14-HDoHE

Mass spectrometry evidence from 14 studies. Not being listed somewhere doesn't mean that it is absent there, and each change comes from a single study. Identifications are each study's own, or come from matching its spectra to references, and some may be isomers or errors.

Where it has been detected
blood plasma (Homo sapiens); 4 studies
umbilical cord blood plasma (Homo sapiens); 1 study
liver (Homo sapiens); 1 study
bronchoalveolar lavage fluid (Macaca mulatta); 1 study
blood plasma (Macaca mulatta); 1 study
left lung (Macaca mulatta); 1 study
right lung (Macaca mulatta); 1 study
trachea (Macaca mulatta); 1 study
heart (Mus musculus); 1 study
adipose tissue (Mus musculus); 1 study
lung (Mus musculus); 1 study
cecal contents (Mus musculus); 1 study
cecal contents (Mus musculus with Eggerthella lenta); 1 study
large intestine contents (Mus musculus); 1 study
large intestine contents (Mus musculus with Eggerthella lenta); 1 study
small intestine contents (Mus musculus); 1 study
small intestine contents (Mus musculus with Eggerthella lenta); 1 study
blood serum (Mus musculus); 1 study
colon (Mus musculus); 1 study
blood plasma (Mus musculus); 1 study
blood plasma (Ovis aries); 1 study
adipose tissue (Ovis aries); 1 study
pulmonary artery (Ovis aries); 1 study
colon (Rattus norvegicus); 1 study
blood plasma (Rattus norvegicus); 1 study

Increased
blood plasma of male F344 Pirc rats | EPA-FFA vs control diet | 2× (n=7)
blood plasma of male F344 Pirc rats | low-dose TP-252 vs control diet | 2.7× (n=7)

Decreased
venous plasma of fetal sheep | chronic hypoxia vs normoxia | 23× (n=4)
tumor-adjacent normal colon of male F344 Pirc rats | naproxen vs control diet | 2.8× (n=6)
tumor-adjacent normal colon of male F344 Pirc rats | EPA-FFA vs control diet | 1.6× (n=7)
tumor-adjacent normal colon of male F344 Pirc rats | high-dose TP-252 plus naproxen vs control diet | 2.1× (n=7)